**Rattus norvegicus Ak5 Adenylate kinase isoenzyme 5**

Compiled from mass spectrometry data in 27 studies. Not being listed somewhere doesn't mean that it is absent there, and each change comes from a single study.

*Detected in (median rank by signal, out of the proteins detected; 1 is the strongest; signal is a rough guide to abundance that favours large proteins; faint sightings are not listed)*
• frontal cortex — rank 730 of 5800 (2 studies, 510 to 950)
• visual cortex — rank 530 of 1900 (1 study)
• brain — rank 700 of 3300 (5 studies, 490 to 1800)
• medial prefrontal cortex — rank 990 of 4500 (1 study)
• hippocampus — rank 1000 of 4200 (10 studies, middle half 840 to 1200)
• medial amygdala — rank 1100 of 4500 (1 study)
• neocortex — rank 970 of 3300 (1 study)
• nucleus accumbens — rank 1600 of 5900 (2 studies, 1500 to 1800)
• trigeminal ganglion — rank 1600 of 4800 (1 study)
• cerebral cortex — rank 1500 of 3900 (1 study)
• cortical neurons — rank 1800 of 4700 (1 study)
• neurointermediate lobe of pituitary — rank 3200 of 7000 (1 study)
• cerebellar white matter — rank 2800 of 4900 (1 study)
• spinal cord — rank 4000 of 6700 (2 studies, 3200 to 4900)

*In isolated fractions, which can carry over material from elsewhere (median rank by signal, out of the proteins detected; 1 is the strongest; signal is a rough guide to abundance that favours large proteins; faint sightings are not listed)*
• frontal cortex, synaptosomes — rank 400 of 6700 (1 study)